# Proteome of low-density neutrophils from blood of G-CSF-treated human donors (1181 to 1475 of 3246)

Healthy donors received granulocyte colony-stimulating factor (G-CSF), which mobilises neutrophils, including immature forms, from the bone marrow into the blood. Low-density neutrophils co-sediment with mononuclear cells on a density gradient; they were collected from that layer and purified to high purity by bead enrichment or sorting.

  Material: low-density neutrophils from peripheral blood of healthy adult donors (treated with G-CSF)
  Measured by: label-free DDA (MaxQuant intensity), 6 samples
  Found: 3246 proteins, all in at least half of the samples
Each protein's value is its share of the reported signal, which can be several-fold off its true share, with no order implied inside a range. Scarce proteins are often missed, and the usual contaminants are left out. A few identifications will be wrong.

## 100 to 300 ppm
  CBL (E3 ubiquitin-protein ligase CBL)
  CHCHD3 (MICOS complex subunit MIC19)
  CLTA (Clathrin light chain A)
  CNPY2 (Protein canopy homolog 2)
  CYP51A1 (Lanosterol 14-alpha demethylase)
  ELOB (Elongin-B)
  FKBP15 (FK506-binding protein 15)
  FXR1 (RNA-binding protein FXR1)
  HEBP2 (Heme-binding protein 2)
  HEXB (Beta-hexosaminidase subunit beta)
  IDH3A (Isocitrate dehydrogenase [NAD] subunit alpha, mitochondrial)
  LSM2 (U6 snRNA-associated Sm-like protein LSm2)
  LYPLA1 (Acyl-protein thioesterase 1)
  PKN1 (Serine/threonine-protein kinase N1)
  RCC1 (Regulator of chromosome condensation)
  S100A4 (Protein S100-A4)
  SCAMP2 (Secretory carrier-associated membrane protein 2)
  SLC25A6/SLC25A4 (ADP/ATP translocase 3)
  SNX5 (Sorting nexin-5)
  SPTLC2 (Serine palmitoyltransferase 2)
  SRGN (Serglycin)
  UFL1 (E3 UFM1-protein ligase 1)
  VAMP7 (Vesicle-associated membrane protein 7)

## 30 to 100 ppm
  ABCA2 (ATP-binding cassette sub-family A member 2)
  ABCD3 (ATP-binding cassette sub-family D member 3)
  ABHD14B (Putative protein-lysine deacylase ABHD14B)
  ABRACL (Costars family protein ABRACL)
  ACAA1 (3-ketoacyl-CoA thiolase, peroxisomal)
  ACAP2 (Arf-GAP with coiled-coil, ANK repeat and PH domain-containing protein 2)
  ACAT2 (Acetyl-CoA acetyltransferase, cytosolic)
  ADK (Adenosine kinase)
  AGTRAP (Type-1 angiotensin II receptor-associated protein)
  AIMP1 (Aminoacyl tRNA synthase complex-interacting multifunctional protein 1)
  ALDH3A2 (Aldehyde dehydrogenase family 3 member A2)
  ANKFY1 (Rabankyrin-5)
  ANKRD44 (Serine/threonine-protein phosphatase 6 regulatory ankyrin repeat subunit B)
  ANXA2/ANXA2P2 (Annexin A2)
  AP2M1 (AP-2 complex subunit mu)
  AQR (RNA helicase aquarius)
  ASAP1 (Arf-GAP with SH3 domain, ANK repeat and PH domain-containing protein 1)
  ATP6AP1 (V-type proton ATPase subunit S1)
  ATP6V1E1 (V-type proton ATPase subunit E 1)
  B2M (Beta-2-microglobulin)
  BACC1 (BPTF-associated chromatin complex component 1)
  BOLA2 (BolA-like protein 2)
  BTK (Tyrosine-protein kinase BTK)
  BUD31 (Protein BUD31 homolog)
  CALU (Calumenin)
  CASP3 (Caspase-3)
  CAST (Calpastatin)
  CBFB (Core-binding factor subunit beta)
  CCAR2 (Cell cycle and apoptosis regulator protein 2)
  CCDC47 (PAT complex subunit CCDC47)
  CD44 (CD44 antigen)
  CD47 (Leukocyte surface antigen CD47)
  CDKN2AIP (CDKN2A-interacting protein)
  CDV3 (Protein CDV3 homolog)
  CEACAM8 (Cell adhesion molecule CEACAM8)
  CHORDC1 (Cysteine and histidine-rich domain-containing protein 1)
  CKAP5 (Cytoskeleton-associated protein 5)
  CMPK1 (UMP-CMP kinase)
  CNBP (CCHC-type zinc finger nucleic acid binding protein)
  CNPY3 (Protein canopy homolog 3)
  COLGALT1 (Procollagen galactosyltransferase 1)
  COPG2 (Coatomer subunit gamma-2)
  COPS4 (COP9 signalosome complex subunit 4)
  COPS6 (COP9 signalosome complex subunit 6)
  CORO1C (Coronin-1C)
  COX5B (Cytochrome c oxidase subunit 5B, mitochondrial)
  COX6C (Cytochrome c oxidase subunit 6C)
  CPNE2 (Copine-2)
  CPOX (Oxygen-dependent coproporphyrinogen-III oxidase, mitochondrial)
  CPPED1 (Serine/threonine-protein phosphatase CPPED1)
  CPT2 (Carnitine O-palmitoyltransferase 2, mitochondrial)
  CRKL (Crk-like protein)
  CSNK2A1/CSNK2A3 (Casein kinase II subunit alpha)
  CSNK2B (Casein kinase II subunit beta)
  CSRP1 (Cysteine and glycine-rich protein 1)
  CTSB (Cathepsin B)
  CUL1 (Cullin-1)
  CUL4B (Cullin-4B)
  CWF19L1 (CWF19-like protein 1)
  CYBC1 (Cytochrome b-245 chaperone 1)
  CZIB (CXXC motif containing zinc binding protein)
  DCUN1D1 (DCN1-like protein 1)
  DDRGK1 (DDRGK domain-containing protein 1)
  DDX18 (ATP-dependent RNA helicase DDX18)
  DEF6 (Differentially expressed in FDCP 6 homolog)
  DERPC (Decreased expression in renal and prostate cancer protein)
  DHCR7 (7-dehydrocholesterol reductase)
  DHX38 (Pre-mRNA-splicing factor ATP-dependent RNA helicase PRP16)
  DLST (Dihydrolipoyllysine-residue succinyltransferase component of 2-oxoglutarate dehydrogenase complex, mitochondrial)
  DNAJA1 (DnaJ homolog subfamily A member 1)
  DNAJC5 (DnaJ homolog subfamily C member 5)
  DRG1 (Developmentally-regulated GTP-binding protein 1)
  DTYMK (Thymidylate kinase)
  DYNC1LI1 (Cytoplasmic dynein 1 light intermediate chain 1)
  ECHS1 (Enoyl-CoA hydratase, mitochondrial)
  EIF3G (Eukaryotic translation initiation factor 3 subunit G)
  ENO2 (Gamma-enolase)
  ENSA (Alpha-endosulfine)
  EPS15L1 (Epidermal growth factor receptor substrate 15-like 1)
  FAH (Fumarylacetoacetase)
  FAM120A (Constitutive coactivator of PPAR-gamma-like protein 1)
  FAM98B (Protein FAM98B)
  FAR2 (Fatty acyl-CoA reductase 2)
  FCAR (Immunoglobulin alpha Fc receptor)
  FGD3 (FYVE, RhoGEF and PH domain-containing protein 3)
  G3BP1 (Ras GTPase-activating protein-binding protein 1)
  GAK (Cyclin-G-associated kinase)
  GBA1 (Lysosomal acid glucosylceramidase)
  GCLM (Glutamate--cysteine ligase regulatory subunit)
  GDI1 (Rab GDP dissociation inhibitor alpha)
  GFPT1 (Glutamine--fructose-6-phosphate aminotransferase [isomerizing] 1)
  GFUS (GDP-L-fucose synthase)
  GLB1 (Beta-galactosidase)
  GLRX3 (Glutaredoxin-3)
  GNPDA1 (Glucosamine-6-phosphate deaminase 1)
  GPD1L (Glycerol-3-phosphate dehydrogenase 1-like protein)
  GPX1 (Glutathione peroxidase 1)
  GTF2I (General transcription factor II-I)
  GUSB (Beta-glucuronidase)
  HAGH (Hydroxyacylglutathione hydrolase, mitochondrial)
  HDAC2 (Histone deacetylase 2)
  HLA-B (HLA class I histocompatibility antigen, B alpha chain)
  HMGA1 (High mobility group protein HMG-I/HMG-Y)
  HSPA4L (Heat shock 70 kDa protein 4L)
  HTATSF1 (17S U2 SnRNP complex component HTATSF1)
  HUWE1 (E3 ubiquitin-protein ligase HUWE1)
  IFI35 (Interferon-induced 35 kDa protein)
  IL16 (Pro-interleukin-16)
  IMPA1 (Inositol monophosphatase 1)
  INTS3 (Integrator complex subunit 3)
  IRF2BP2 (Interferon regulatory factor 2-binding protein 2)
  IST1 (IST1 homolog)
  KLC1 (Kinesin light chain 1)
  KPNA4 (Importin subunit alpha-3)
  KPNA6/KPNA5 (Importin subunit alpha-7)
  LCP2 (Lymphocyte cytosolic protein 2)
  LIMS1 (LIM and senescent cell antigen-like-containing domain protein 1)
  LNPK (Endoplasmic reticulum junction formation protein lunapark)
  LRG1 (Leucine-rich alpha-2-glycoprotein)
  LSM8 (U6 snRNA-associated Sm-like protein LSm8)
  LYN (Tyrosine-protein kinase Lyn)
  MAPKAPK3 (MAP kinase-activated protein kinase 3)
  MBNL1 (Muscleblind-like protein 1)
  MBOAT7 (Membrane-bound acylglycerophosphatidylinositol O-acyltransferase MBOAT7)
  MCTS1 (Malignant T-cell-amplified sequence 1)
  MESD (LRP chaperone MESD)
  MLKL (Mixed lineage kinase domain-like protein)
  MSH2 (DNA mismatch repair protein Msh2)
  MSH6 (DNA mismatch repair protein Msh6)
  MSRA (Mitochondrial peptide methionine sulfoxide reductase)
  MYADM (Myeloid-associated differentiation marker)
  MYH14 (Myosin-14)
  NAA10 (N-alpha-acetyltransferase 10)
  NAP1L4 (Nucleosome assembly protein 1-like 4)
  NCAPG (Condensin complex subunit 3)
  NCAPH (Condensin complex subunit 2)
  NDUFA8 (NADH dehydrogenase [ubiquinone] 1 alpha subcomplex subunit 8)
  NDUFA9 (NADH dehydrogenase [ubiquinone] 1 alpha subcomplex subunit 9, mitochondrial)
  NDUFS2 (NADH dehydrogenase [ubiquinone] iron-sulfur protein 2, mitochondrial)
  NDUFS3 (NADH dehydrogenase [ubiquinone] iron-sulfur protein 3, mitochondrial)
  NDUFS8 (NADH dehydrogenase [ubiquinone] iron-sulfur protein 8, mitochondrial)
  NIT2 (Omega-amidase NIT2)
  NMT1 (Glycylpeptide N-tetradecanoyltransferase 1)
  NQO2 (Ribosyldihydronicotinamide dehydrogenase [quinone])
  NRDC (Nardilysin)
  NSFL1C (NSFL1 cofactor p47)
  NSUN2 (RNA cytosine C(5)-methyltransferase NSUN2)
  NUCB1 (Nucleobindin-1)
  NUP155 (Nuclear pore complex protein Nup155)
  NUP62 (Nuclear pore glycoprotein p62)
  NUTF2 (Nuclear transport factor 2)
  OSBP (Oxysterol-binding protein 1)
  OXSR1 (Serine/threonine-protein kinase OSR1)
  PABPC4 (Polyadenylate-binding protein 4)
  PARP4 (Protein mono-ADP-ribosyltransferase PARP4)
  PCYT1A (Choline-phosphate cytidylyltransferase A)
  PDHA1 (Pyruvate dehydrogenase E1 component subunit alpha, somatic form, mitochondrial)
  PDS5A (Sister chromatid cohesion protein PDS5 homolog A)
  PFAS (Phosphoribosylformylglycinamidine synthase)
  PGP (Glycerol-3-phosphate phosphatase)
  PGRMC1 (Membrane-associated progesterone receptor component 1)
  PIK3AP1 (Phosphoinositide 3-kinase adapter protein 1)
  PIK3CD (Phosphatidylinositol 4,5-bisphosphate 3-kinase catalytic subunit delta isoform)
  PIK3R4 (Phosphoinositide 3-kinase regulatory subunit 4)
  PITPNB (Phosphatidylinositol transfer protein beta isoform)
  PLAA (Phospholipase A-2-activating protein)
  PLEKHO2 (Pleckstrin homology domain-containing family O member 2)
  PPIL1 (Peptidyl-prolyl cis-trans isomerase-like 1)
  PPP2R2A (Serine/threonine-protein phosphatase 2A 55 kDa regulatory subunit B alpha isoform)
  PPP3CA (Protein phosphatase 3 catalytic subunit alpha)
  PPP6R1 (Serine/threonine-protein phosphatase 6 regulatory subunit 1)
  PPP6R3 (Serine/threonine-protein phosphatase 6 regulatory subunit 3)
  PRDX4 (Peroxiredoxin-4)
  PREP (Prolyl endopeptidase)
  PRKAR2A (cAMP-dependent protein kinase type II-alpha regulatory subunit)
  PRKCB (Protein kinase C beta type)
  PRPF40A (Pre-mRNA-processing factor 40 homolog A)
  PRPS2 (Ribose-phosphate pyrophosphokinase 2)
  PSMB6 (Proteasome subunit beta type-6)
  PSMD5 (26S proteasome non-ATPase regulatory subunit 5)
  PSMD8 (26S proteasome non-ATPase regulatory subunit 8)
  PSTPIP1 (Proline-serine-threonine phosphatase-interacting protein 1)
  PTPN12 (Tyrosine-protein phosphatase non-receptor type 12)
  PTPN7 (Tyrosine-protein phosphatase non-receptor type 7)
  PTPRJ (Receptor-type tyrosine-protein phosphatase eta)
  PXN (Paxillin)
  RAB35 (Ras-related protein Rab-35)
  RAD21 (Double-strand-break repair protein rad21 homolog)
  RAD50 (DNA repair protein RAD50)
  RALB (Ras-related protein Ral-B)
  RAP1A (Ras-related protein Rap-1A)
  RASSF2 (Ras association domain-containing protein 2)
  RECQL (ATP-dependent DNA helicase Q1)
  REEP5 (Receptor expression-enhancing protein 5)
  RFC2 (Replication factor C subunit 2)
  RNPS1 (RNA-binding protein with serine-rich domain 1)
  RPE/RPEL1 (Ribulose-phosphate 3-epimerase)
  RPIA (Ribose-5-phosphate isomerase)
  RPS21 (Small ribosomal subunit protein eS21)
  RPS23 (Small ribosomal subunit protein uS12)
  RRM2 (Ribonucleoside-diphosphate reductase subunit M2)
  RSU1 (Ras suppressor protein 1)
  RTRAF (RNA transcription, translation and transport factor protein)
  RTTN (Rotatin)
  RUFY1 (RUN and FYVE domain-containing protein 1)
  SCFD1 (Sec1 family domain-containing protein 1)
  SDCBP (Syntenin-1)
  SDHB (Succinate dehydrogenase [ubiquinone] iron-sulfur subunit, mitochondrial)
  SEC23IP (SEC23-interacting protein)
  SEPTIN5 (Septin-5)
  SERPINB8 (Serpin B8)
  SFXN1 (Sideroflexin-1)
  SH3KBP1 (SH3 domain-containing kinase-binding protein 1)
  SLC25A1 (Tricarboxylate transport protein, mitochondrial)
  SLC25A10 (Mitochondrial dicarboxylate carrier)
  SMARCA2/SMARCA4 (SWI/SNF-related matrix-associated actin-dependent regulator of chromatin subfamily A member 2)
  SNRPG/SNRPGP15 (Small nuclear ribonucleoprotein G)
  SNU13 (NHP2-like protein 1)
  SNX2 (Sorting nexin-2)
  SNX27 (Sorting nexin-27)
  SNX6 (Sorting nexin-6)
  SPI1 (Transcription factor PU.1)
  SPN (Leukosialin)
  SRSF10/SRSF12 (Serine/arginine-rich splicing factor 10)
  SRSF2 (Serine/arginine-rich splicing factor 2)
  SRSF5 (Serine/arginine-rich splicing factor 5)
  SRSF9 (Serine/arginine-rich splicing factor 9)
  STAG2 (Cohesin subunit SA-2)
  STK26 (Serine/threonine-protein kinase 26)
  SUB1 (Activated RNA polymerase II transcriptional coactivator p15)
  SUCLG2 (Succinate--CoA ligase [GDP-forming] subunit beta, mitochondrial)
  SWAP70 (Switch-associated protein 70)
  TAF15 (TATA-binding protein-associated factor 2N)
  TBL1XR1/TBL1X (F-box-like/WD repeat-containing protein TBL1XR1)
  TCEA1 (Transcription elongation factor A protein 1)
  TCERG1 (Transcription elongation regulator 1)
  TF (Serotransferrin)
  TFAM (Transcription factor A, mitochondrial)
  THOC2 (THO complex subunit 2)
  TICAM2/TMED7 (TIR domain-containing adapter molecule 2)
  TIPRL (TIP41-like protein)
  TM9SF3 (Transmembrane 9 superfamily member 3)
  TMCO1 (Calcium load-activated calcium channel)
  TMED5 (Transmembrane emp24 domain-containing protein 5)
  TMEM205 (Transmembrane protein 205)
  TNFAIP8 (Tumor necrosis factor alpha-induced protein 8)
  TOM1 (Target of Myb1 membrane trafficking protein)
  TOMM22 (Mitochondrial import receptor subunit TOM22 homolog)
  TOMM70 (Mitochondrial import receptor subunit TOM70)
  TRA2A (Transformer-2 protein homolog alpha)
  TRIP12 (E3 ubiquitin-protein ligase TRIP12)
  TSNAX (Translin-associated protein X)
  TST (Thiosulfate sulfurtransferase)
  TUBA1A/TUBA3E (Tubulin alpha-1A chain)
  TYMP (Thymidine phosphorylase)
  U2AF1/U2AF1L4 (Splicing factor U2AF 35 kDa subunit)
  U2SURP (U2 snRNP-associated SURP motif-containing protein)
  UBLCP1 (Ubiquitin-like domain-containing CTD phosphatase 1)
  UCHL3 (Ubiquitin carboxyl-terminal hydrolase isozyme L3)
  UFC1 (Ubiquitin-fold modifier-conjugating enzyme 1)
  UGCG (Ceramide glucosyltransferase)
  UQCRH (Cytochrome b-c1 complex subunit 6, mitochondrial)
  USP9X (Ubiquitin carboxyl-terminal hydrolase 9X)
  VPS28 (Vacuolar protein sorting-associated protein 28 homolog)
  VTA1 (Vacuolar protein sorting-associated protein VTA1 homolog)
  WASF2 (Actin-binding protein WASF2)
  WBP2 (WW domain-binding protein 2)
  WDFY1 (WD repeat and FYVE domain-containing protein 1)
  WIPF1 (WAS/WASL-interacting protein family member 1)
  XPO5 (Exportin-5)
  XPO7 (Exportin-7)
  ZNF207 (BUB3-interacting and GLEBS motif-containing protein ZNF207)